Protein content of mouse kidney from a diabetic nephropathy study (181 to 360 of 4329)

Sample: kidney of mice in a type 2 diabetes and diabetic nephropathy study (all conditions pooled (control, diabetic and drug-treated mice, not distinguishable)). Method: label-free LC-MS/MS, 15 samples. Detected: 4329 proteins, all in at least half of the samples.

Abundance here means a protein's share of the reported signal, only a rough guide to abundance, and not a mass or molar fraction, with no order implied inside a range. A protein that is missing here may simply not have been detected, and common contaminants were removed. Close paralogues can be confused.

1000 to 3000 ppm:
Abhd14b; Aco1; Acta2; Actn1; Adh1; Ahcy; Aldh7a1; Anxa2; Anxa5; Arhgdia; Bphl; Calb1; Calm3/Calm2/Calm1/…; Cfl1; Col6a2; Cox5b; Etfdh; Fabp4; Gdi2; Ggt1; Gk; Gpi; H1-0.
Hadh; Hspe1; Idh3a; Mup18/Mup6/Mup11; Ndufs2; Pcca; Pdha1; Pdhb; Pipox; Plec; Sdhb; Serpina1d; Suclg2; Tagln2; Tpm3; Uqcrfs1; Vdac2.

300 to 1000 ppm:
Abat; Acaa1a; Acad11; Acot1; Acsl1; Actr3; Aifm1; Ak2; Ak3.
Akr1b1; Akr7a2; Aldh8a1; Amacr; Anks1a; Anxa6; Apoe; Atp2a2; Atp5f1d.
Atp5me; Atp5pf; Atp6v1b2; Bpnt1; Cap1; Ces1f; Cfh; Chdh; Cisd1.
Col12a1; Col18a1; Col1a2; Col4a1; Col4a2; Cox5a; Cp; Cpt1a; Crot.
Cryl1; Cryzl2; Cse1l; Ctnna1; Ctsd; Cubn; Cyp4b1; Ddt; Dglucy.
Dhrs4; Dlat; Dlst; Dpysl2; Ech1; Echs1; Eci1; Eif4a1; Esd.
Ezr; Fah; Fga; Fgb; Fgg; Gatd3; Gc; Gm20441; Gm6793.
Gnai2; Got1; Gpd1; Grhpr; Gsta2; Gstp1/Gstp2; H1-3; Hibadh; Hk1.
Hmgb1; Hnrnpa2b1; Hnrnpk; Hoga1; Hp; Hsd17b10; Hsp90aa1; Idh3b; Ighm.
Igkv8-30; Inmt; Itgb1; Krt18; Lamb1; Lcp1; Lrpprc; Macroh2a1; Mccc1.
Mccc2; Me1; Mif; Msra; Mtarc2; Mtco2; Mthfd1; Mug1; Mup20.
Myh11; Myl12b; Myo6; Ndufa10; Ndufa4; Ndufa9; Ndufv1; Nherf1; Nid2.
Oplah; Pccb; Pdia4; Pecr; Pfn1; Phb2; Ppa2; Psmd11; Pter.
Rplp2; Rpn1; S100g; Scin; Scp2; Shmt2; Slc25a13; Sod2; Sucla2.
Sult1d1; Susd2; Tgm2; Thnsl2; Tinagl1; Tpm1; Tpm4; Trap1; Tufm.
Txn; Uba1; Ugt1a7; Uqcrb; Wdr1.